== nup93 – nucleoporin 93, Danio rerio [ENSDARP00000013627] ==

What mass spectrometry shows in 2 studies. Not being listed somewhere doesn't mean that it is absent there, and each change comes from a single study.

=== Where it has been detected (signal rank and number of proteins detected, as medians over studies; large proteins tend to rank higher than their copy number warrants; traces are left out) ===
atrium  no. 1500 of 5300 (1 study)
embryo  no. 1000 of 1500 (1 study)
ventricle  no. 1900 of 5000 (1 study)